DNM3, Dynamin-3, Homo sapiens [Q9UQ16] (entries 1 to 162 of 324)

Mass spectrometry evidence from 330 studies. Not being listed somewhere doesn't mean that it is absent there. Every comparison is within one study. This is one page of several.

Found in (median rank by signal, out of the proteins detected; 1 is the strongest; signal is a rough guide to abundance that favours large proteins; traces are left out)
  myotubes [rank 110 of 4800 (1 study)]
  temporal lobe [rank 110 of 3800 (1 study)]
  parietal cortex [rank 140 of 3700 (1 study)]
  premotor cortex [rank 150 of 3700 (1 study)]
  occipital cortex [rank 180 of 3800 (1 study)]
  iPSC-derived cortical neurons [rank 250 of 5500 (2 studies, 150 to 350)]
  substantia nigra [rank 230 of 3200 (4 studies, 92 to 720)]
  temporal cortex [rank 300 of 4800 (2 studies, 210 to 390)]
  Purkinje cells [rank 250 of 3400 (1 study)]
  frontal cortex [rank 270 of 3500 (6 studies, 180 to 1000)]
  cerebellum [rank 300 of 3700 (5 studies, 170 to 520)]
  KM12 cells [rank 400 of 6700 (1 study)]
  cerebral cortex [rank 400 of 4600 (6 studies, 73 to 530)]
  blood [rank 350 of 3400 (1 study)]
  entorhinal cortex [rank 450 of 4800 (1 study)]
  brain [rank 430 of 4300 (6 studies, 130 to 750)]
  prefrontal cortex [rank 460 of 5000 (2 studies, 420 to 500)]
  CA1 region of hippocampus [rank 510 of 5300 (1 study)]
  sensorimotor cortex [rank 410 of 3200 (1 study)]
  middle temporal gyrus [rank 420 of 3200 (1 study)]
  perirhinal cortex [rank 520 of 4900 (1 study)]
  vertebra bone marrow [rank 570 of 5400 (1 study)]
  pheochromocytoma cells [rank 470 of 3600 (1 study)]
  iPSC-derived neurons [rank 650 of 6900 (3 studies, 340 to 2100)]
  KCNR cells [rank 740 of 8700 (1 study)]
  HT-29 cells [rank 800 of 9400 (2 studies, 640 to 970)]
  motor cortex [rank 490 of 3000 (1 study)]
  dentate gyrus [rank 620 of 4900 (1 study)]
  KM12SM cells [rank 730 of 6700 (1 study)]
  hippocampus [rank 590 of 4100 (4 studies, 520 to 630)]
  induced neurons [rank 700 of 5900 (5 studies, 520 to 1900)]
  MV4-11 cells [rank 860 of 8100 (2 studies, 670 to 1000)]
  MAST109 cells [rank 890 of 8700 (1 study)]
  brainstem [rank 610 of 4000 (1 study)]
  medulla oblongata [rank 530 of 2900 (1 study)]
  SEM cells [rank 930 of 8100 (1 study)]
  renal proximal tubular epithelial cells (Homo sapiens with BK polyomavirus) [rank 910 of 7500 (1 study)]
  PC-3 cells [rank 940 of 7600 (3 studies, 730 to 3400)]
  KM12C cells [rank 900 of 6800 (1 study)]
  white matter [rank 500 of 2000 (6 studies, 120 to 600)]
  diffuse intrinsic pontine glioma cells [rank 570 of 2600 (1 study)]
  pelvis bone marrow [rank 830 of 5500 (1 study)]
  renal proximal tubular epithelial cells [rank 980 of 7500 (1 study)]
  SH-SY5Y cells [rank 1100 of 8700 (5 studies, 870 to 1900)]
  trigeminal ganglion [rank 550 of 2300 (1 study)]
  Mast97 cells [rank 1100 of 8700 (1 study)]
  platelets [rank 700 of 3500 (3 studies, 510 to 1600)]
  cerebellar cortex [rank 460 of 1500 (1 study)]
  amygdala [rank 500 of 1700 (1 study)]
  A549 cells [rank 1000 of 7400 (9 studies, middle half 730 to 3200)]
  hippocampal graft (Homo sapiens with Mus musculus) [rank 1100 of 7600 (1 study)]
  retina [rank 850 of 4100 (2 studies, 430 to 1300)]
  glioblastoma tumor [rank 770 of 3100 (1 study)]
  brain parenchyma [rank 330 of 570 (1 study)]
  LGG275 astrocytoma cells [rank 1000 of 5300 (1 study)]
  endometrium [rank 890 of 4000 (1 study)]
  midbrain organoids [rank 940 of 4400 (2 studies, 540 to 1300)]
  head and neck squamous cell carcinoma tumor [rank 1400 of 9200 (1 study)]
  T-REx-293 cells [rank 1400 of 8900 (1 study)]
  LPS141 cells [rank 1200 of 6600 (1 study)]
  cortical plate [rank 760 of 2600 (1 study)]
  olfactory bulb [rank 830 of 3000 (2 studies, 720 to 940)]
  endothelial colony forming cells [rank 1400 of 8300 (1 study)]
  high-grade glioma [rank 1000 of 4600 (1 study)]
  786-O cells [rank 620 of 1600 (1 study)]
  adrenal gland [rank 1300 of 6300 (3 studies, 910 to 1700)]
  vertebra [rank 1200 of 5700 (1 study)]
  dorsolateral prefrontal cortex [rank 860 of 2800 (1 study)]
  SW480 cells [rank 1400 of 7900 (3 studies, 960 to 5400)]
  K029A cells [rank 1300 of 6300 (1 study)]
  HMy2.C1R cells [rank 1500 of 7700 (1 study)]
  MEG-01 cells [rank 1500 of 7400 (1 study)]
  HUVEC [rank 1600 of 8900 (2 studies, 600 to 2600)]
  urothelial cells [rank 1500 of 7500 (1 study)]
  articular chondrocytes [rank 1500 of 7200 (1 study)]
  urothelial cells (Homo sapiens with BK polyomavirus) [rank 1500 of 7500 (1 study)]
  NCI-H1975 cells [rank 1500 of 7900 (1 study)]
  fibroblasts (Homo sapiens with human cytomegalovirus) [rank 1400 of 6600 (1 study)]
  COR-L24 cells [rank 1600 of 8500 (1 study)]
  HEK293 Flp-In cells [rank 1600 of 8400 (1 study)]
  pelvis [rank 1400 of 5400 (1 study)]
  umbilical vein endothelial cells [rank 1500 of 6500 (1 study)]
  pancreatic β-like cell spheroids [rank 910 of 2400 (1 study)]
  subplate [rank 540 of 830 (1 study)]
  EGI-1 cells [rank 1400 of 5800 (1 study)]
  iPSC-derived neuronal cells [rank 1700 of 7600 (1 study)]
  HAP1 cells [rank 1700 of 7300 (6 studies, 1200 to 4300)]
  HepG2 cells [rank 1700 of 7300 (7 studies, 1100 to 4500)]
  HepAD38 cells [rank 1300 of 4400 (1 study)]
  CD8+ CAR-T cells [rank 1600 of 6400 (1 study)]
  fibroblasts (Homo sapiens with Human betaherpesvirus 5) [rank 1700 of 6900 (1 study)]
  iPSC-derived dopaminergic neurons [rank 1900 of 8800 (1 study)]
  glioblastoma cells [rank 1700 of 6400 (5 studies, 590 to 3800)]
  HEK293T cells [rank 1700 of 7000 (12 studies, middle half 1600 to 2400)]
  NCI-H2030 cells [rank 1700 of 6200 (1 study)]
  VL-17A cells [rank 1700 of 6100 (1 study)]
  cortical organoids [rank 1500 of 4900 (4 studies, 500 to 1600)]
  SK-MEL-2 cells [rank 1800 of 6600 (1 study)]
  meninges [rank 1200 of 3100 (1 study)]
  SW620 cells [rank 1800 of 6800 (3 studies, 740 to 5300)]
  skull [rank 1400 of 4200 (2 studies, 1300 to 1600)]
  fibroblasts [rank 1900 of 7300 (3 studies, 850 to 3400)]
  ovarian tumor [rank 2100 of 8900 (1 study)]
  placenta [rank 1100 of 2500 (1 study)]
  HFFF-TERT fibroblasts (Homo sapiens with Human betaherpesvirus 5) [rank 1900 of 7000 (2 studies, 1500 to 2300)]
  Flp-In 293 cells [rank 2000 of 7700 (1 study)]
  fibroblasts (Homo sapiens with Murine respirovirus) [rank 2000 of 7300 (1 study)]
  iPSC-derived neural cells [rank 2100 of 8300 (1 study)]
  Caki-1 cells [rank 1100 of 2200 (1 study)]
  cardiac fibroblasts [rank 1500 of 3900 (1 study)]
  thyroid [rank 1100 of 2200 (1 study)]
  spleen [rank 1400 of 3200 (1 study)]
  lung [rank 1800 of 5800 (3 studies, 1200 to 5200)]
  HFFF-TERT fibroblasts [rank 2000 of 6900 (2 studies, 1600 to 2400)]
  iPSC-derived astrocytes [rank 2000 of 6800 (2 studies, 1900 to 2200)]
  HFFF-TERT fibroblasts (Homo sapiens with human cytomegalovirus) [rank 1900 of 5800 (1 study)]
  THP-1 macrophages (Homo sapiens with Vaccinia virus) [rank 2100 of 7200 (1 study)]
  IMR-90 cells [rank 2300 of 8800 (1 study)]
  iPSC-derived midbrain dopaminergic neurons [rank 2100 of 6800 (2 studies, 1400 to 2700)]
  colon organoids [rank 2200 of 7500 (1 study)]
  HFFF-TERT fibroblasts (Homo sapiens with Vaccinia virus) [rank 2100 of 6900 (2 studies, 1600 to 2600)]
  MO3.13 cells [rank 1100 of 2000 (1 study)]
  medulloblastoma tumor [rank 2300 of 8300 (1 study)]
  trophoblast stem cells [rank 1800 of 5200 (2 studies, 1400 to 2300)]
  DLD-1 cells [rank 2500 of 9300 (2 studies, 870 to 4100)]
  MCF-7 cells [rank 2000 of 5900 (7 studies, 1200 to 5200)]
  myocardium [rank 2000 of 6000 (1 study)]
  colon [rank 1200 of 2100 (2 studies)]
  breast [rank 2200 of 7300 (1 study)]
  MCF10A cells [rank 2300 of 7800 (2 studies, 1300 to 3300)]
  U2OS cells [rank 2500 of 8700 (3 studies, 1100 to 4700)]
  blood platelets [rank 1600 of 3700 (2 studies, 1200 to 2100)]
  SK-MEL-147 cells [rank 2400 of 8000 (1 study)]
  glioma stem cells [rank 2500 of 8500 (2 studies, 820 to 4200)]
  kidney endothelial cells [rank 2500 of 8500 (1 study)]
  frontal lobe [rank 1500 of 3000 (1 study)]
  lung endothelial cells [rank 2600 of 8500 (1 study)]
  MCF7-TR cells [rank 1600 of 3100 (1 study)]
  cardiac endothelial cells [rank 2600 of 8400 (1 study)]
  prostate [rank 1400 of 2500 (1 study)]
  brain endothelial cells [rank 2700 of 8500 (1 study)]
  intestinal organoid monolayers (Homo sapiens with microbial community) [rank 2300 of 6300 (1 study)]
  cerebral organoids [rank 2300 of 6100 (7 studies, 1600 to 3000)]
  iPSC-derived macrophages [rank 2500 of 7200 (2 studies, 1500 to 3400)]
  22Rv1 cells [rank 2300 of 5800 (2 studies, 1200 to 3300)]
  THP-1 macrophages [rank 2400 of 6300 (2 studies, 2000 to 2700)]
  blood outgrowth endothelial cells [rank 2700 of 8300 (1 study)]
  liver endothelial cells [rank 2800 of 8400 (1 study)]
  embryonic stem cells [rank 2900 of 9200 (2 studies, 1700 to 4200)]
  anterior lens capsule [rank 2300 of 5500 (1 study)]
  MM.1S cells [rank 2500 of 6200 (2 studies, 1500 to 3500)]
  HEK293 cells [rank 2700 of 7300 (15 studies, middle half 1300 to 4700)]
  aortic endothelial cells [rank 3000 of 8600 (1 study)]
  liver metastasis [rank 2700 of 7000 (1 study)]
  cardiac organoids [rank 2000 of 3900 (1 study)]
  sperm [rank 2100 of 4000 (3 studies, 1100 to 4700)]
  K562 cells [rank 2800 of 7300 (4 studies, 1100 to 3700)]
  OPM-2 cells [rank 3000 of 8100 (1 study)]
  adrenal medulla [rank 1700 of 2400 (1 study)]
  brain organoids (Homo sapiens with Oropouche virus) [rank 2400 of 5200 (1 study)]
  trophectoderm-like cells [rank 3200 of 8600 (1 study)]
  H441 cells [rank 3000 of 7700 (2 studies, 1600 to 4400)]